**MTOR – Serine/threonine-protein kinase TOR, Gallus gallus**

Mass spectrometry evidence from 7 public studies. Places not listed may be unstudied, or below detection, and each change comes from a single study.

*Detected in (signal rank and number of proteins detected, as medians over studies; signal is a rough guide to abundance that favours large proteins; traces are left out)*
• bursa of Fabricius (Gallus gallus with Reticuloendotheliosis virus)  rank 1100 of 5600 (1 study)
• midbrain  rank 1600 of 5800 (1 study)
• DT40 cells  rank 2000 of 5100 (2 studies, 1700 to 2300)
• brain  rank 2700 of 6300 (1 study)
• chondrogenic micromass culture  rank 2800 of 5900 (1 study)
• liver  rank 3300 of 5300 (1 study)